## Oryza sativa ISA2 (Isoamylase 2, chloroplastic)

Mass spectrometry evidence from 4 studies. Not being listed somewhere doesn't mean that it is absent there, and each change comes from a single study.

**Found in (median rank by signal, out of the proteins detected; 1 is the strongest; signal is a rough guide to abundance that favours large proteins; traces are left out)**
seed | #1500 of 6000 (1 study)
leaf (Oryza sativa with Magnaporthe oryzae) | #1500 of 2300 (1 study)
leaf | #3700 of 6200 (1 study)

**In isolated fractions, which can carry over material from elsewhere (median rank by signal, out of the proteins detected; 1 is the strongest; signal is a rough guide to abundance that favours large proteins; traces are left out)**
mature grain, starch granules | #300 of 1200 (1 study)

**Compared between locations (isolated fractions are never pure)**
seed vs leaf, in Oryza sativa: 11x higher (n=3)